## LRRC16A (LRRC16A protein), Homo sapiens

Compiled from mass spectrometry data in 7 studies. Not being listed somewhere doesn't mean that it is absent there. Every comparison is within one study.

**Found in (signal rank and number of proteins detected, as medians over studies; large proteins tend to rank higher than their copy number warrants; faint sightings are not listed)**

colon organoids  #780 of 3300 (1 study)
HaCaT cells  #2400 of 8400 (1 study)
LM2 cells  #2500 of 7400 (1 study)
GAMG cells  #2500 of 7400 (1 study)
U-87 MG cells  #2700 of 7400 (1 study)
coronary artery smooth muscle cells  #1800 of 3400 (1 study)
HMC3 cells  #3700 of 8200 (1 study)
OKF6/TERT1 cells  #2800 of 4100 (1 study)
gingival fibroblasts (Homo sapiens with Human alphaherpesvirus 1)  #3200 of 5200 (1 study)
RKO cells  #3800 of 7400 (1 study)
HEK293 cells  #4700 of 8200 (1 study)